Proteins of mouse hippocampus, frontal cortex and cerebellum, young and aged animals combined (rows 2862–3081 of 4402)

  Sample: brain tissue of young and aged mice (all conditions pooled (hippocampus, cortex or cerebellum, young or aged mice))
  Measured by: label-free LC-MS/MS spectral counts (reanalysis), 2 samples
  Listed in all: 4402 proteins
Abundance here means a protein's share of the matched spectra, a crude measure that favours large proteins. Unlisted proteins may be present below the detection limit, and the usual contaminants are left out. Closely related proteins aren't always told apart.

| Symbol | Name | Amount (ppm) | Detected in |
| --- | --- | --- | --- |
| Cdk9 | Cyclin-dependent kinase 9 | 80 | 2/2 |
| Trp53i11 | Tumor protein p53-inducible protein 11 | 80 | 2/2 |
| Gtf3c4 | General transcription factor 3C polypeptide 4 | 80 | 2/2 |
| Lgals1 | Galectin-1 | 80 | 2/2 |
| Dtd2 | D-aminoacyl-tRNA deacylase 2 | 80 | 2/2 |
| Msi1 | RNA-binding protein Musashi homolog 1 | 80 | 2/2 |
| Ewsr1 | RNA-binding protein EWS | 80 | 2/2 |
| Gigyf2 | GRB10-interacting GYF protein 2 | 80 | 2/2 |
| Zc3h18 | Zinc finger CCCH domain-containing protein 18 | 80 | 2/2 |
| Copz1 | Coatomer subunit zeta-1 | 80 | 2/2 |
| Ssr4 | Translocon-associated protein subunit delta | 80 | 2/2 |
| Tubg1 | Tubulin gamma-1 chain | 80 | 2/2 |
| Wdr5 | WD repeat-containing protein 5 | 80 | 2/2 |
| Ergic1 | Endoplasmic reticulum-Golgi intermediate compartment protein 1 | 80 | 2/2 |
| Pdcd5 | Programmed cell death protein 5 | 80 | 2/2 |
| Aamp | Angio-associated migratory cell protein | 80 | 2/2 |
| Scrg1 | Scrapie-responsive protein 1 | 80 | 2/2 |
| Skic2 | Superkiller complex protein 2 | 80 | 2/2 |
| Fam177a1 | Protein FAM177A1 | 80 | 2/2 |
| Mblac2 | Acyl-coenzyme A thioesterase MBLAC2 | 80 | 2/2 |
| Scamp3 | Secretory carrier-associated membrane protein 3 | 80 | 2/2 |
| Blvrb | Flavin reductase (NADPH) | 80 | 2/2 |
| Cad | Multifunctional protein CAD | 80 | 2/2 |
| Gng10 | Guanine nucleotide-binding protein G(I)/G(S)/G(O) subunit gamma-10 | 80 | 2/2 |
| Agap1 | Arf-GAP with GTPase, ANK repeat and PH domain-containing protein 1 | 80 | 2/2 |
| H1-1 | Histone H1.1 | 80 | 2/2 |
| Tpm3-rs7 | Tropomyosin 3, related sequence 7 | 80 | 2/2 |
| Tmed10 | Transmembrane emp24 domain-containing protein 10 | 80 | 2/2 |
| Trmt10c | tRNA methyltransferase 10 homolog C | 80 | 2/2 |
| Lactb2 | Endoribonuclease LACTB2 | 80 | 2/2 |
| Nxf1 | Nuclear RNA export factor 1 | 80 | 2/2 |
| Thoc5 | THO complex subunit 5 homolog | 80 | 2/2 |
| Ubxn1 | UBX domain-containing protein 1 | 80 | 2/2 |
| Tmco1 | Calcium load-activated calcium channel | 80 | 2/2 |
| Ghitm | Growth hormone-inducible transmembrane protein | 80 | 2/2 |
| Ptgds | Prostaglandin-H2 D-isomerase | 80 | 2/2 |
| Srgap1 | SLIT-ROBO Rho GTPase-activating protein 1 | 80 | 2/2 |
| Banf1 | Barrier-to-autointegration factor | 80 | 2/2 |
| Pals1 | Protein PALS1 | 80 | 2/2 |
| Ik | Protein Red | 80 | 2/2 |
| Ttc39b | Tetratricopeptide repeat protein 39B | 80 | 2/2 |
| Arl1 | ADP-ribosylation factor-like protein 1 | 80 | 2/2 |
| Aqp4 | Aquaporin-4 | 80 | 2/2 |
| Washc1 | WASH complex subunit 1 | 80 | 2/2 |
| Cbx3 | Chromobox protein homolog 3 | 80 | 2/2 |
| Cntfr | Ciliary neurotrophic factor receptor subunit alpha | 80 | 2/2 |
| Rab5c | Ras-related protein Rab-5C | 80 | 2/2 |
| Bsg | Basigin | 80 | 2/2 |
| Gcsh | Glycine cleavage system H protein, mitochondrial | 80 | 2/2 |
| Acaa1a | 3-ketoacyl-CoA thiolase A, peroxisomal | 80 | 2/2 |
| Rpl29 | Large ribosomal subunit protein eL29 | 80 | 2/2 |
| Gabarapl1 | Gamma-aminobutyric acid receptor-associated protein-like 1 | 80 | 2/2 |
| Ufl1 | E3 UFM1-protein ligase 1 | 79 | 2/2 |
| Gpcpd1 | Glycerophosphocholine phosphodiesterase GPCPD1 | 79 | 2/2 |
| Prpsap1 | Phosphoribosyl pyrophosphate synthase-associated protein 1 | 79 | 2/2 |
| Epm2aip1 | EPM2A-interacting protein 1 | 79 | 2/2 |
| Slc25a1 | Tricarboxylate transport protein, mitochondrial | 79 | 2/2 |
| Tpmt | Thiopurine S-methyltransferase | 79 | 2/2 |
| Bzw2 | eIF5-mimic protein 1 | 79 | 2/2 |
| Stx6 | Syntaxin-6 | 79 | 2/2 |
| Nckipsd | NCK-interacting protein with SH3 domain | 79 | 2/2 |
| Csad | Cysteine sulfinic acid decarboxylase | 79 | 2/2 |
| Hint3 | Adenosine 5'-monophosphoramidase HINT3 | 79 | 2/2 |
| Tspan2 | Tetraspanin-2 | 79 | 2/2 |
| Mrps34 | Small ribosomal subunit protein mS34 | 79 | 2/2 |
| Sel1l | Protein sel-1 homolog 1 | 79 | 2/2 |
| Gsdme | Gasdermin-E | 79 | 2/2 |
| Rlbp1 | Retinaldehyde-binding protein 1 | 79 | 2/2 |
| Uchl5 | Ubiquitin carboxyl-terminal hydrolase isozyme L5 | 79 | 2/2 |
| Nif3l1 | NIF3-like protein 1 | 79 | 2/2 |
| Xrn2 | 5'-3' exoribonuclease 2 | 79 | 2/2 |
| Akap8 | A-kinase anchor protein 8 | 79 | 2/2 |
| Shmt2 | Serine hydroxymethyltransferase, mitochondrial | 79 | 2/2 |
| Cfdp1 | Craniofacial development protein 1 | 79 | 2/2 |
| Mbnl2 | Muscleblind-like protein 2 | 79 | 2/2 |
| Atg16l1 | Autophagy-related protein 16-1 | 79 | 2/2 |
| Sec24b | SEC24 homolog B, COPII coat complex component | 79 | 2/2 |
| Mrps26 | Small ribosomal subunit protein mS26 | 79 | 2/2 |
| Dpp8 | Dipeptidyl peptidase 8 | 79 | 2/2 |
| Mrps7 | Small ribosomal subunit protein uS7m | 79 | 2/2 |
| Ube2q1 | Ubiquitin-conjugating enzyme E2 Q1 | 79 | 2/2 |
| Ccdc25 | Coiled-coil domain-containing protein 25 | 79 | 2/2 |
| Larp4b | La-related protein 4B | 79 | 2/2 |
| Cbx5 | Chromobox protein homolog 5 | 79 | 2/2 |
| Neo1 | Neogenin | 79 | 2/2 |
| Tbca | Tubulin-specific chaperone A | 79 | 2/2 |
| Lamtor3 | Ragulator complex protein LAMTOR3 | 79 | 2/2 |
| S100a16 | Protein S100-A16 | 79 | 2/2 |
| Tbl1xr1 | F-box-like/WD repeat-containing protein TBL1XR1 | 79 | 2/2 |
| Stk25 | Serine/threonine-protein kinase 25 | 79 | 2/2 |
| Sort1 | Sortilin | 79 | 2/2 |
| Pofut2 | GDP-fucose protein O-fucosyltransferase 2 | 79 | 2/2 |
| Prpf31 | U4/U6 small nuclear ribonucleoprotein Prp31 | 79 | 2/2 |
| Rmnd1 | Required for meiotic nuclear division protein 1 homolog | 79 | 2/2 |
| Nptxr | Neuronal pentraxin receptor | 79 | 2/2 |
| Txndc9 | Thioredoxin domain-containing protein 9 | 79 | 2/2 |
| Arfgap3 | ADP-ribosylation factor GTPase-activating protein 3 | 79 | 2/2 |
| Trmu | Mitochondrial tRNA-specific 2-thiouridylase 1 | 79 | 2/2 |
| Mark4 | MAP/microtubule affinity-regulating kinase 4 | 79 | 2/2 |
| Nsdhl | Sterol-4-alpha-carboxylate 3-dehydrogenase, decarboxylating | 79 | 2/2 |
| Hdac5 | Histone deacetylase 5 | 79 | 2/2 |
| Slc30a1 | Proton-coupled zinc antiporter SLC30A1 | 79 | 2/2 |
| Brd4 | Bromodomain-containing protein 4 | 79 | 2/2 |
| Stx17 | Syntaxin-17 | 79 | 2/2 |
| Cdk5rap3 | CDK5 regulatory subunit-associated protein 3 | 79 | 2/2 |
| Rab4b | Ras-related protein Rab-4B | 79 | 2/2 |
| Shisa6 | Protein shisa-6 | 79 | 2/2 |
| Reep5 | Receptor expression-enhancing protein 5 | 79 | 2/2 |
| Sqstm1 | Sequestosome-1 | 79 | 2/2 |
| Pck2 | Phosphoenolpyruvate carboxykinase [GTP], mitochondrial | 79 | 2/2 |
| Eif1ax | Eukaryotic translation initiation factor 1A, X-chromosomal | 79 | 2/2 |
| Pigt | GPI-anchor transamidase component PIGT | 79 | 2/2 |
| Pelo | Protein pelota homolog | 79 | 2/2 |
| Tsc1 | Hamartin | 79 | 2/2 |
| Ppp2cb | Serine/threonine-protein phosphatase 2A catalytic subunit beta isoform | 79 | 2/2 |
| Bcar1 | Breast cancer anti-estrogen resistance protein 1 | 79 | 2/2 |
| Eif2b3 | Translation initiation factor eIF2B subunit gamma | 79 | 2/2 |
| Usp10 | Ubiquitin carboxyl-terminal hydrolase 10 | 79 | 2/2 |
| Qrsl1 | Glutamyl-tRNA(Gln) amidotransferase subunit A, mitochondrial | 78 | 2/2 |
| Stam2 | Signal transducing adapter molecule 2 | 78 | 2/2 |
| Unc45a | Protein unc-45 homolog A | 78 | 2/2 |
| Ufc1 | Ubiquitin-fold modifier-conjugating enzyme 1 | 78 | 2/2 |
| Tbc1d8b | TBC1 domain family member 8B | 78 | 2/2 |
| Arhgap23 | Rho GTPase-activating protein 23 | 78 | 2/2 |
| Anpep | Aminopeptidase N | 78 | 2/2 |
| Fundc2 | FUN14 domain-containing protein 2 | 78 | 2/2 |
| Supt6h | Transcription elongation factor SPT6 | 78 | 2/2 |
| Pik3cb | Phosphatidylinositol 4,5-bisphosphate 3-kinase catalytic subunit beta isoform | 78 | 2/2 |
| Serpine2 | Glia-derived nexin | 78 | 2/2 |
| Stmn3 | Stathmin-3 | 78 | 2/2 |
| Uap1 | UDP-N-acetylhexosamine pyrophosphorylase | 78 | 2/2 |
| Pdcd10 | Programmed cell death protein 10 | 78 | 2/2 |
| Cyb5b | Cytochrome b5 type B | 78 | 2/2 |
| Ube4a | Ubiquitin conjugation factor E4 A | 78 | 2/2 |
| Eif2b1 | Translation initiation factor eIF2B subunit alpha | 78 | 2/2 |
| Fxr2 | RNA-binding protein FXR2 | 78 | 2/2 |
| Khdrbs3 | KH domain-containing, RNA-binding, signal transduction-associated protein 3 | 78 | 2/2 |
| Arhgef11 | Rho guanine nucleotide exchange factor 11 | 78 | 2/2 |
| Mvd | Diphosphomevalonate decarboxylase | 78 | 2/2 |
| Mms19 | MMS19 nucleotide excision repair protein homolog | 78 | 2/2 |
| Gpt2 | Alanine aminotransferase 2 | 78 | 2/2 |
| Klhl22 | Kelch-like protein 22 | 78 | 2/2 |
| Slc39a12 | Zinc transporter ZIP12 | 78 | 2/2 |
| Ttc1 | Tetratricopeptide repeat protein 1 | 78 | 2/2 |
| Adnp | Activity-dependent neuroprotector homeobox protein | 78 | 2/2 |
| Ttc39c | Tetratricopeptide repeat protein 39C | 78 | 2/2 |
| Cnot3 | CCR4-NOT transcription complex subunit 3 | 78 | 2/2 |
| Tm9sf2 | Transmembrane 9 superfamily member 2 | 78 | 2/2 |
| Osbp2 | Oxysterol-binding protein 2 | 78 | 2/2 |
| Tmem214 | Transmembrane protein 214 | 78 | 2/2 |
| Usp11 | Ubiquitin carboxyl-terminal hydrolase 11 | 78 | 2/2 |
| Cmpk2 | UMP-CMP kinase 2, mitochondrial | 78 | 2/2 |
| Zer1 | Protein zer-1 homolog | 78 | 2/2 |
| Esyt2 | Extended synaptotagmin-2 | 78 | 2/2 |
| Map9 | Microtubule-associated protein 9 | 78 | 2/2 |
| Yme1l1 | ATP-dependent zinc metalloprotease YME1L1 | 78 | 2/2 |
| Cdv3 | Protein CDV3 | 78 | 2/2 |
| Dmwd | Dystrophia myotonica WD repeat-containing protein | 78 | 2/2 |
| Usp46 | Ubiquitin carboxyl-terminal hydrolase 46 | 77 | 2/2 |
| Nhsl2 | NHS-like protein 2 | 77 | 2/2 |
| Dgkd | Diacylglycerol kinase delta | 77 | 2/2 |
| Gatad2b | Transcriptional repressor p66-beta | 77 | 2/2 |
| Gabra3 | Gamma-aminobutyric acid receptor subunit alpha-3 | 77 | 2/2 |
| Cbl | E3 ubiquitin-protein ligase CBL | 77 | 2/2 |
| Adgrb1 | Adhesion G protein-coupled receptor B1 | 77 | 2/2 |
| Arvcf | Splicing regulator ARVCF | 77 | 2/2 |
| Pcsk2 | Neuroendocrine convertase 2 | 77 | 2/2 |
| Carm1 | Histone-arginine methyltransferase CARM1 | 77 | 2/2 |
| Synpo | Synaptopodin | 76 | 1/2 |
| Ptprg | Receptor-type tyrosine-protein phosphatase gamma | 76 | 1/2 |
| Snx7 | Sorting nexin-7 | 76 | 1/2 |
| Cacng8 | Voltage-dependent calcium channel gamma-8 subunit | 76 | 1/2 |
| Gramd1b | Protein Aster-B | 76 | 1/2 |
| Kctd16 | BTB/POZ domain-containing protein KCTD16 | 76 | 1/2 |
| Plxnd1 | Plexin-D1 | 76 | 1/2 |
| Apc | Adenomatous polyposis coli protein | 76 | 1/2 |
| Pgam5 | Serine/threonine-protein phosphatase PGAM5, mitochondrial | 76 | 1/2 |
| Ftl1 | Ferritin light chain 1 | 72 | 1/2 |
| Ppp1r17 | Protein phosphatase 1 regulatory subunit 17 | 72 | 1/2 |
| P33monox | Putative monooxygenase p33MONOX | 72 | 1/2 |
| Hspg2 | Basement membrane-specific heparan sulfate proteoglycan core protein | 72 | 1/2 |
| Casq2 | Calsequestrin-2 | 72 | 1/2 |
| Golga4 | Golgin subfamily A member 4 | 71 | 2/2 |
| Cast | Calpastatin | 71 | 2/2 |
| Ppfia1 | Liprin-alpha 1 | 71 | 2/2 |
| Scn1a | Sodium channel protein type 1 subunit alpha | 71 | 2/2 |
| Snx18 | Sorting nexin-18 | 71 | 2/2 |
| Ddi2 | Protein DDI1 homolog 2 | 71 | 2/2 |
| Msra | Mitochondrial peptide methionine sulfoxide reductase | 71 | 2/2 |
| Znf385a | Zinc finger protein 385A | 71 | 2/2 |
| Ca8 | Carbonic anhydrase-related protein | 71 | 2/2 |
| Ahsg | Alpha-2-HS-glycoprotein | 71 | 2/2 |
| Dctn5 | Dynactin subunit 5 | 71 | 2/2 |
| Rab24 | Ras-related protein Rab-24 | 69 | 2/2 |
| Cd82 | CD82 antigen | 69 | 2/2 |
| Emd | Emerin | 69 | 2/2 |
| Man2c1 | Alpha-mannosidase 2C1 | 69 | 2/2 |
| Ostf1 | Osteoclast-stimulating factor 1 | 69 | 2/2 |
| Cntnap1 | Contactin-associated protein 1 | 69 | 2/2 |
| Chmp3 | Charged multivesicular body protein 3 | 69 | 2/2 |
| Stambp | STAM-binding protein | 69 | 2/2 |
| Pfdn1 | Prefoldin subunit 1 | 69 | 2/2 |
| Glrx | Glutaredoxin-1 | 69 | 2/2 |
| Ndufb1 | NADH dehydrogenase [ubiquinone] 1 beta subcomplex subunit 1 | 69 | 2/2 |
| Naga | Alpha-N-acetylgalactosaminidase | 69 | 2/2 |
| Snrpe | Small nuclear ribonucleoprotein E | 69 | 2/2 |
| Ndufs7 | NADH dehydrogenase [ubiquinone] iron-sulfur protein 7, mitochondrial | 69 | 2/2 |
| Eny2 | Transcription and mRNA export factor ENY2 | 69 | 2/2 |
| Ggt7 | Glutathione hydrolase 7 | 69 | 2/2 |
| Serpina6 | Corticosteroid-binding globulin | 69 | 2/2 |
| Timm9 | Mitochondrial import inner membrane translocase subunit Tim9 | 69 | 2/2 |
| Ndufaf6 | NADH dehydrogenase (ubiquinone) complex I, assembly factor 6 | 69 | 2/2 |
| Anp32e | Acidic leucine-rich nuclear phosphoprotein 32 family member E | 69 | 2/2 |
| Atp6ap1 | V-type proton ATPase subunit S1 | 69 | 2/2 |
| Atp6v1g2 | V-type proton ATPase subunit G 2 | 69 | 2/2 |
| Rps28 | Small ribosomal subunit protein eS28 | 69 | 2/2 |
| Pfdn2 | Prefoldin subunit 2 | 69 | 2/2 |
| Gabra1 | Gamma-aminobutyric acid receptor subunit alpha-1 | 69 | 2/2 |
| Hnrnpab | Heterogeneous nuclear ribonucleoprotein A/B | 69 | 2/2 |
| Phactr2 | Phosphatase and actin regulator | 69 | 2/2 |